## SCO6276, Secreted protein in Streptomyces coelicolor

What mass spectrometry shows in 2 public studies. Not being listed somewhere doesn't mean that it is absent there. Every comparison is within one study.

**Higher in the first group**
* strain 2H1A vs wild type — Streptomyces coelicolor colonies grown on SFM agar — 3.8× (n=3)
* strain 2H1I vs wild type — Streptomyces coelicolor colonies grown on SFM agar — 3.9× (n=3)
* strain 8H1B vs wild type — Streptomyces coelicolor colonies grown on SFM agar — 3.9× (n=3)
* strain 9H1A vs wild type — Streptomyces coelicolor colonies grown on SFM agar — 5.7× (n=3)
* strain 9H1B vs wild type — Streptomyces coelicolor colonies grown on SFM agar — 3.2× (n=3)

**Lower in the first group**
* M1152 vs M145 at 33 h after inoculation — mycelium of Streptomyces coelicolor M1152 from batch fermentations vs mycelium of Streptomyces coelicolor M145 from batch fermentations — 86× (n=3)